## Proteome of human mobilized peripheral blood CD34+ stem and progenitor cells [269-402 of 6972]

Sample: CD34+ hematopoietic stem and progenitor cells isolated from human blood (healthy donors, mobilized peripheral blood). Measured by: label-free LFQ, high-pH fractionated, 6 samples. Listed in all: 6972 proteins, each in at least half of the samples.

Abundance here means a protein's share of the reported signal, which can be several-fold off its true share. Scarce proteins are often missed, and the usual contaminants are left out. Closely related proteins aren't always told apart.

{"Rank": 269, "Gene": "EIF4A1", "Accession": "P60842", "Protein name": "Eukaryotic initiation factor 4A-I", "Amount (%)": 0.075}
{"Rank": 270, "Gene": "CSE1L", "Accession": "P55060", "Protein name": "Exportin-2", "Amount (%)": 0.075}
{"Rank": 271, "Gene": "PABPC1", "Accession": "P11940", "Protein name": "Polyadenylate-binding protein 1", "Amount (%)": 0.075}
{"Rank": 272, "Gene": "RPL18", "Accession": "Q07020", "Protein name": "Large ribosomal subunit protein eL18", "Amount (%)": 0.075}
{"Rank": 273, "Gene": "VDAC1", "Accession": "P21796", "Protein name": "Non-selective voltage-gated ion channel VDAC1", "Amount (%)": 0.075}
{"Rank": 274, "Gene": "RPL18A", "Accession": "Q02543", "Protein name": "Large ribosomal subunit protein eL20", "Amount (%)": 0.075}
{"Rank": 275, "Gene": "FUBP1", "Accession": "Q96AE4", "Protein name": "Far upstream element-binding protein 1", "Amount (%)": 0.074}
{"Rank": 276, "Gene": "NOP58", "Accession": "Q9Y2X3", "Protein name": "Nucleolar protein 58", "Amount (%)": 0.074}
{"Rank": 277, "Gene": "TXN", "Accession": "P10599", "Protein name": "Thioredoxin", "Amount (%)": 0.074}
{"Rank": 278, "Gene": "YWHAB", "Accession": "P31946", "Protein name": "14-3-3 protein beta/alpha", "Amount (%)": 0.073}
{"Rank": 279, "Gene": "DDB1", "Accession": "Q16531", "Protein name": "DNA damage-binding protein 1", "Amount (%)": 0.073}
{"Rank": 280, "Gene": "CAND1", "Accession": "Q86VP6", "Protein name": "Cullin-associated NEDD8-dissociated protein 1", "Amount (%)": 0.073}
{"Rank": 281, "Gene": "MYH10", "Accession": "P35580", "Protein name": "Myosin-10", "Amount (%)": 0.073}
{"Rank": 282, "Gene": "SRP14", "Accession": "P37108", "Protein name": "Signal recognition particle 14 kDa protein", "Amount (%)": 0.072}
{"Rank": 283, "Gene": "RPS17", "Accession": "P08708", "Protein name": "Small ribosomal subunit protein eS17", "Amount (%)": 0.072}
{"Rank": 284, "Gene": "MTPN", "Accession": "P58546", "Protein name": "Myotrophin", "Amount (%)": 0.072}
{"Rank": 285, "Gene": "RPL17", "Accession": "P18621", "Protein name": "Large ribosomal subunit protein uL22", "Amount (%)": 0.072}
{"Rank": 286, "Gene": "FERMT3", "Accession": "Q86UX7", "Protein name": "Fermitin family homolog 3", "Amount (%)": 0.072}
{"Rank": 287, "Gene": "LUC7L2", "Accession": "Q9Y383", "Protein name": "Putative RNA-binding protein Luc7-like 2", "Amount (%)": 0.071}
{"Rank": 288, "Gene": "GSTO1", "Accession": "P78417", "Protein name": "Glutathione S-transferase omega-1", "Amount (%)": 0.071}
{"Rank": 289, "Gene": "YWHAQ", "Accession": "P27348", "Protein name": "14-3-3 protein theta", "Amount (%)": 0.07}
{"Rank": 290, "Gene": "HNRNPUL2", "Accession": "Q1KMD3", "Protein name": "Heterogeneous nuclear ribonucleoprotein U-like protein 2", "Amount (%)": 0.07}
{"Rank": 291, "Gene": "DLD", "Accession": "P09622", "Protein name": "Dihydrolipoyl dehydrogenase, mitochondrial", "Amount (%)": 0.07}
{"Rank": 292, "Gene": "PRDX5", "Accession": "P30044", "Protein name": "Peroxiredoxin-5, mitochondrial", "Amount (%)": 0.07}
{"Rank": 293, "Gene": "YARS1", "Accession": "P54577", "Protein name": "Tyrosine--tRNA ligase, cytoplasmic", "Amount (%)": 0.07}
{"Rank": 294, "Gene": "PYGL", "Accession": "P06737", "Protein name": "Glycogen phosphorylase, liver form", "Amount (%)": 0.069}
{"Rank": 295, "Gene": "DDX1", "Accession": "Q92499", "Protein name": "ATP-dependent RNA helicase DDX1", "Amount (%)": 0.069}
{"Rank": 296, "Gene": "ECH1", "Accession": "Q13011", "Protein name": "Delta(3,5)-Delta(2,4)-dienoyl-CoA isomerase, mitochondrial", "Amount (%)": 0.069}
{"Rank": 297, "Gene": "CAPG", "Accession": "P40121", "Protein name": "Macrophage-capping protein", "Amount (%)": 0.069}
{"Rank": 298, "Gene": "RPL10A", "Accession": "P62906", "Protein name": "Large ribosomal subunit protein uL1", "Amount (%)": 0.069}
{"Rank": 299, "Gene": "HCLS1", "Accession": "P14317", "Protein name": "Hematopoietic lineage cell-specific protein", "Amount (%)": 0.069}
{"Rank": 300, "Gene": "RPL19", "Accession": "P84098", "Protein name": "Large ribosomal subunit protein eL19", "Amount (%)": 0.069}
{"Rank": 301, "Gene": "PPP1CA", "Accession": "P62136", "Protein name": "Serine/threonine-protein phosphatase PP1-alpha catalytic subunit", "Amount (%)": 0.069}
{"Rank": 302, "Gene": "ACAT1", "Accession": "P24752", "Protein name": "Acetyl-CoA acetyltransferase, mitochondrial", "Amount (%)": 0.069}
{"Rank": 303, "Gene": "ARPC2", "Accession": "O15144", "Protein name": "Actin-related protein 2/3 complex subunit 2", "Amount (%)": 0.069}
{"Rank": 304, "Gene": "MACF1", "Accession": "Q9UPN3", "Protein name": "Microtubule-actin cross-linking factor 1, isoforms 1/2/3/4/5", "Amount (%)": 0.069}
{"Rank": 305, "Gene": "RUVBL2", "Accession": "Q9Y230", "Protein name": "RuvB-like 2", "Amount (%)": 0.068}
{"Rank": 306, "Gene": "UGP2", "Accession": "Q16851", "Protein name": "UTP--glucose-1-phosphate uridylyltransferase", "Amount (%)": 0.068}
{"Rank": 307, "Gene": "MCM5", "Accession": "P33992", "Protein name": "DNA replication licensing factor MCM5", "Amount (%)": 0.068}
{"Rank": 308, "Gene": "H1-10", "Accession": "Q92522", "Protein name": "Histone H1.10", "Amount (%)": 0.068}
{"Rank": 309, "Gene": "FKBP4", "Accession": "Q02790", "Protein name": "Peptidyl-prolyl cis-trans isomerase FKBP4", "Amount (%)": 0.068}
{"Rank": 310, "Gene": "FKBP1A", "Accession": "P62942", "Protein name": "Peptidyl-prolyl cis-trans isomerase FKBP1A", "Amount (%)": 0.067}
{"Rank": 311, "Gene": "HADH", "Accession": "Q16836", "Protein name": "Hydroxyacyl-coenzyme A dehydrogenase, mitochondrial", "Amount (%)": 0.067}
{"Rank": 312, "Gene": "GNAI2", "Accession": "P04899", "Protein name": "Guanine nucleotide-binding protein G(i) subunit alpha-2", "Amount (%)": 0.067}
{"Rank": 313, "Gene": "LAP3", "Accession": "P28838", "Protein name": "Cytosol aminopeptidase", "Amount (%)": 0.067}
{"Rank": 314, "Gene": "ILF2", "Accession": "Q12905", "Protein name": "Interleukin enhancer-binding factor 2", "Amount (%)": 0.067}
{"Rank": 315, "Gene": "DPYSL2", "Accession": "Q16555", "Protein name": "Dihydropyrimidinase-related protein 2", "Amount (%)": 0.066}
{"Rank": 316, "Gene": "ATP5PO", "Accession": "P48047", "Protein name": "ATP synthase peripheral stalk subunit OSCP, mitochondrial", "Amount (%)": 0.066}
{"Rank": 317, "Gene": "S100A11", "Accession": "P31949", "Protein name": "Protein S100-A11", "Amount (%)": 0.066}
{"Rank": 318, "Gene": "LASP1", "Accession": "Q14847", "Protein name": "LIM and SH3 domain protein 1", "Amount (%)": 0.066}
{"Rank": 319, "Gene": "PRPF19", "Accession": "Q9UMS4", "Protein name": "Pre-mRNA-processing factor 19", "Amount (%)": 0.066}
{"Rank": 320, "Gene": "TOP2B", "Accession": "Q02880", "Protein name": "DNA topoisomerase 2-beta", "Amount (%)": 0.066}
{"Rank": 321, "Gene": "PAICS", "Accession": "P22234", "Protein name": "Bifunctional phosphoribosylaminoimidazole carboxylase/phosphoribosylaminoimidazole succinocarboxamide synthetase", "Amount (%)": 0.065}
{"Rank": 322, "Gene": "RPL12", "Accession": "P30050", "Protein name": "Large ribosomal subunit protein uL11", "Amount (%)": 0.065}
{"Rank": 323, "Gene": "ESD", "Accession": "P10768", "Protein name": "S-formylglutathione hydrolase", "Amount (%)": 0.065}
{"Rank": 324, "Gene": "GTF2I", "Accession": "P78347", "Protein name": "General transcription factor II-I", "Amount (%)": 0.065}
{"Rank": 325, "Gene": "AKR1A1", "Accession": "P14550", "Protein name": "Aldo-keto reductase family 1 member A1", "Amount (%)": 0.065}
{"Rank": 326, "Gene": "HNRNPDL", "Accession": "O14979", "Protein name": "Heterogeneous nuclear ribonucleoprotein D-like", "Amount (%)": 0.065}
{"Rank": 327, "Gene": "PSMA1", "Accession": "P25786", "Protein name": "Proteasome subunit alpha type-1", "Amount (%)": 0.065}
{"Rank": 328, "Gene": "HBA1", "Accession": "P69905", "Protein name": "Hemoglobin subunit alpha", "Amount (%)": 0.065}
{"Rank": 329, "Gene": "RPS21", "Accession": "P63220", "Protein name": "Small ribosomal subunit protein eS21", "Amount (%)": 0.065}
{"Rank": 330, "Gene": "SF3B2", "Accession": "Q13435", "Protein name": "Splicing factor 3B subunit 2", "Amount (%)": 0.065}
{"Rank": 331, "Gene": "DOCK2", "Accession": "Q92608", "Protein name": "Dedicator of cytokinesis protein 2", "Amount (%)": 0.065}
{"Rank": 332, "Gene": "ACTC1/ACTA1/ACTG2", "Accession": "P68032", "Protein name": "Actin, alpha cardiac muscle 1", "Amount (%)": 0.065}
{"Rank": 333, "Gene": "HADHB", "Accession": "P55084", "Protein name": "Trifunctional enzyme subunit beta, mitochondrial", "Amount (%)": 0.065}
{"Rank": 334, "Gene": "CAD", "Accession": "P27708", "Protein name": "Multifunctional protein CAD", "Amount (%)": 0.065}
{"Rank": 335, "Gene": "PCNA", "Accession": "P12004", "Protein name": "Proliferating cell nuclear antigen", "Amount (%)": 0.064}
{"Rank": 336, "Gene": "LMNA", "Accession": "P02545", "Protein name": "Prelamin-A/C", "Amount (%)": 0.064}
{"Rank": 337, "Gene": "HNRNPAB", "Accession": "Q99729", "Protein name": "Heterogeneous nuclear ribonucleoprotein A/B", "Amount (%)": 0.064}
{"Rank": 338, "Gene": "RHOA", "Accession": "P61586", "Protein name": "Transforming protein RhoA", "Amount (%)": 0.064}
{"Rank": 339, "Gene": "PFKL", "Accession": "P17858", "Protein name": "ATP-dependent 6-phosphofructokinase, liver type", "Amount (%)": 0.064}
{"Rank": 340, "Gene": "PFAS", "Accession": "O15067", "Protein name": "Phosphoribosylformylglycinamidine synthase", "Amount (%)": 0.064}
{"Rank": 341, "Gene": "EIF2S3/EIF2S3B", "Accession": "P41091", "Protein name": "Eukaryotic translation initiation factor 2 subunit 3", "Amount (%)": 0.063}
{"Rank": 342, "Gene": "CHD4", "Accession": "Q14839", "Protein name": "Chromodomain-helicase-DNA-binding protein 4", "Amount (%)": 0.063}
{"Rank": 343, "Gene": "UQCRC2", "Accession": "P22695", "Protein name": "Cytochrome b-c1 complex subunit 2, mitochondrial", "Amount (%)": 0.062}
{"Rank": 344, "Gene": "ERH", "Accession": "P84090", "Protein name": "Enhancer of rudimentary homolog", "Amount (%)": 0.062}
{"Rank": 345, "Gene": "PSMA7", "Accession": "O14818", "Protein name": "Proteasome subunit alpha type-7", "Amount (%)": 0.062}
{"Rank": 346, "Gene": "HSD17B10", "Accession": "Q99714", "Protein name": "3-hydroxyacyl-CoA dehydrogenase type-2", "Amount (%)": 0.062}
{"Rank": 347, "Gene": "KHDRBS1", "Accession": "Q07666", "Protein name": "KH domain-containing, RNA-binding, signal transduction-associated protein 1", "Amount (%)": 0.062}
{"Rank": 348, "Gene": "ACTR2", "Accession": "P61160", "Protein name": "Actin-related protein 2", "Amount (%)": 0.062}
{"Rank": 349, "Gene": "G6PD", "Accession": "P11413", "Protein name": "Glucose-6-phosphate 1-dehydrogenase", "Amount (%)": 0.061}
{"Rank": 350, "Gene": "THRAP3", "Accession": "Q9Y2W1", "Protein name": "Thyroid hormone receptor-associated protein 3", "Amount (%)": 0.06}
{"Rank": 351, "Gene": "KARS1", "Accession": "Q15046", "Protein name": "Lysine--tRNA ligase", "Amount (%)": 0.06}
{"Rank": 352, "Gene": "CCAR2", "Accession": "Q8N163", "Protein name": "Cell cycle and apoptosis regulator protein 2", "Amount (%)": 0.06}
{"Rank": 353, "Gene": "PRDX6", "Accession": "P30041", "Protein name": "Peroxiredoxin-6", "Amount (%)": 0.06}
{"Rank": 354, "Gene": "CORO1C", "Accession": "Q9ULV4", "Protein name": "Coronin-1C", "Amount (%)": 0.06}
{"Rank": 355, "Gene": "RPL32", "Accession": "P62910", "Protein name": "Large ribosomal subunit protein eL32", "Amount (%)": 0.06}
{"Rank": 356, "Gene": "PAK2", "Accession": "Q13177", "Protein name": "Serine/threonine-protein kinase PAK 2", "Amount (%)": 0.059}
{"Rank": 357, "Gene": "ACADVL", "Accession": "P49748", "Protein name": "Very long-chain specific acyl-CoA dehydrogenase, mitochondrial", "Amount (%)": 0.059}
{"Rank": 358, "Gene": "EFTUD2", "Accession": "Q15029", "Protein name": "116 kDa U5 small nuclear ribonucleoprotein component", "Amount (%)": 0.059}
{"Rank": 359, "Gene": "SEPTIN6", "Accession": "Q14141", "Protein name": "Septin-6", "Amount (%)": 0.059}
{"Rank": 360, "Gene": "SEPTIN2", "Accession": "Q15019", "Protein name": "Septin-2", "Amount (%)": 0.059}
{"Rank": 361, "Gene": "HUWE1", "Accession": "Q7Z6Z7", "Protein name": "E3 ubiquitin-protein ligase HUWE1", "Amount (%)": 0.059}
{"Rank": 362, "Gene": "HCFC1", "Accession": "P51610", "Protein name": "Host cell factor 1", "Amount (%)": 0.059}
{"Rank": 363, "Gene": "PSMA5", "Accession": "P28066", "Protein name": "Proteasome subunit alpha type-5", "Amount (%)": 0.058}
{"Rank": 364, "Gene": "GLOD4", "Accession": "Q9HC38", "Protein name": "Glyoxalase domain-containing protein 4", "Amount (%)": 0.058}
{"Rank": 365, "Gene": "COPA", "Accession": "P53621", "Protein name": "Coatomer subunit alpha", "Amount (%)": 0.058}
{"Rank": 366, "Gene": "PTPN6", "Accession": "P29350", "Protein name": "Tyrosine-protein phosphatase non-receptor type 6", "Amount (%)": 0.058}
{"Rank": 367, "Gene": "RPA1", "Accession": "P27694", "Protein name": "Replication protein A 70 kDa DNA-binding subunit", "Amount (%)": 0.058}
{"Rank": 368, "Gene": "SUMO2", "Accession": "P61956", "Protein name": "Small ubiquitin-related modifier 2", "Amount (%)": 0.058}
{"Rank": 369, "Gene": "AHCY", "Accession": "P23526", "Protein name": "Adenosylhomocysteinase", "Amount (%)": 0.058}
{"Rank": 370, "Gene": "ADH5", "Accession": "P11766", "Protein name": "Alcohol dehydrogenase class-3", "Amount (%)": 0.058}
{"Rank": 371, "Gene": "RPL11", "Accession": "P62913", "Protein name": "Large ribosomal subunit protein uL5", "Amount (%)": 0.057}
{"Rank": 372, "Gene": "DARS1", "Accession": "P14868", "Protein name": "Aspartate--tRNA ligase, cytoplasmic", "Amount (%)": 0.057}
{"Rank": 373, "Gene": "DEK", "Accession": "P35659", "Protein name": "Protein DEK", "Amount (%)": 0.057}
{"Rank": 374, "Gene": "RPL9", "Accession": "P32969", "Protein name": "Large ribosomal subunit protein uL6", "Amount (%)": 0.057}
{"Rank": 375, "Gene": "SET", "Accession": "Q01105", "Protein name": "Protein SET", "Amount (%)": 0.057}
{"Rank": 376, "Gene": "DKC1", "Accession": "O60832", "Protein name": "H/ACA ribonucleoprotein complex subunit DKC1", "Amount (%)": 0.057}
{"Rank": 377, "Gene": "RBM14", "Accession": "Q96PK6", "Protein name": "RNA-binding protein 14", "Amount (%)": 0.057}
{"Rank": 378, "Gene": "ZYX", "Accession": "Q15942", "Protein name": "Zyxin", "Amount (%)": 0.057}
{"Rank": 379, "Gene": "SNU13", "Accession": "P55769", "Protein name": "NHP2-like protein 1", "Amount (%)": 0.057}
{"Rank": 380, "Gene": "FH", "Accession": "P07954", "Protein name": "Fumarate hydratase, mitochondrial", "Amount (%)": 0.057}
{"Rank": 381, "Gene": "RTCB", "Accession": "Q9Y3I0", "Protein name": "RNA-splicing ligase RtcB homolog", "Amount (%)": 0.056}
{"Rank": 382, "Gene": "HNRNPF", "Accession": "P52597", "Protein name": "Heterogeneous nuclear ribonucleoprotein F", "Amount (%)": 0.056}
{"Rank": 383, "Gene": "GMPS", "Accession": "P49915", "Protein name": "GMP synthase [glutamine-hydrolyzing]", "Amount (%)": 0.056}
{"Rank": 384, "Gene": "RPL21", "Accession": "P46778", "Protein name": "Large ribosomal subunit protein eL21", "Amount (%)": 0.056}
{"Rank": 385, "Gene": "FKBP5", "Accession": "Q13451", "Protein name": "Peptidyl-prolyl cis-trans isomerase FKBP5", "Amount (%)": 0.056}
{"Rank": 386, "Gene": "RPL27A", "Accession": "P46776", "Protein name": "Large ribosomal subunit protein uL15", "Amount (%)": 0.056}
{"Rank": 387, "Gene": "EEF1D", "Accession": "P29692", "Protein name": "Elongation factor 1-delta", "Amount (%)": 0.056}
{"Rank": 388, "Gene": "SSB", "Accession": "P05455", "Protein name": "Lupus La protein", "Amount (%)": 0.056}
{"Rank": 389, "Gene": "AKR1B1", "Accession": "P15121", "Protein name": "Aldo-keto reductase family 1 member B1", "Amount (%)": 0.056}
{"Rank": 390, "Gene": "RUVBL1", "Accession": "Q9Y265", "Protein name": "RuvB-like 1", "Amount (%)": 0.055}
{"Rank": 391, "Gene": "PCBP2", "Accession": "Q15366", "Protein name": "Poly(rC)-binding protein 2", "Amount (%)": 0.055}
{"Rank": 392, "Gene": "DHX15", "Accession": "O43143", "Protein name": "ATP-dependent RNA helicase DHX15", "Amount (%)": 0.055}
{"Rank": 393, "Gene": "CANX", "Accession": "P27824", "Protein name": "Calnexin", "Amount (%)": 0.055}
{"Rank": 394, "Gene": "FASN", "Accession": "P49327", "Protein name": "Fatty acid synthase", "Amount (%)": 0.055}
{"Rank": 395, "Gene": "RPS27A", "Accession": "P62979", "Protein name": "Ubiquitin-ribosomal protein eS31 fusion protein", "Amount (%)": 0.055}
{"Rank": 396, "Gene": "EIF3C/EIF3CL", "Accession": "Q99613", "Protein name": "Eukaryotic translation initiation factor 3 subunit C", "Amount (%)": 0.055}
{"Rank": 397, "Gene": "IDH1", "Accession": "O75874", "Protein name": "Isocitrate dehydrogenase [NADP] cytoplasmic", "Amount (%)": 0.055}
{"Rank": 398, "Gene": "CTSD", "Accession": "P07339", "Protein name": "Cathepsin D", "Amount (%)": 0.054}
{"Rank": 399, "Gene": "PTGES3", "Accession": "Q15185", "Protein name": "Prostaglandin E synthase 3", "Amount (%)": 0.054}
{"Rank": 400, "Gene": "RPL23A", "Accession": "P62750", "Protein name": "Large ribosomal subunit protein uL23", "Amount (%)": 0.054}
{"Rank": 401, "Gene": "RPS15A", "Accession": "P62244", "Protein name": "Small ribosomal subunit protein uS8", "Amount (%)": 0.053}
{"Rank": 402, "Gene": "ARHGDIA", "Accession": "P52565", "Protein name": "Rho GDP-dissociation inhibitor 1", "Amount (%)": 0.053}